# Oryza sativa DPE2 (4-alpha-glucanotransferase DPE2)

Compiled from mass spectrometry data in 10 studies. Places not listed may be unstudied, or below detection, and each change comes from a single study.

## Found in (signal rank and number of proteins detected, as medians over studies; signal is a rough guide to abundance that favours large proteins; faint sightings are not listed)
• anther [no. 13 of 1700 (1 study)]
• leaf (Oryza sativa with Magnaporthe oryzae) [no. 87 of 2300 (1 study)]
• leaf [no. 340 of 6200 (7 studies, 180 to 1000)]
• shoot [no. 590 of 4300 (1 study)]
• shoot (Oryza sativa with Rhizoctonia solani) [no. 620 of 4300 (1 study)]
• seed [no. 1000 of 6000 (1 study)]
• seedling [no. 1100 of 4200 (1 study)]

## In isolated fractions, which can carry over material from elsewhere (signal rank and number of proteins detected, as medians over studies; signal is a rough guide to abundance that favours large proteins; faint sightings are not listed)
• shoot, extracellular vesicles [no. 1100 of 3900 (1 study)]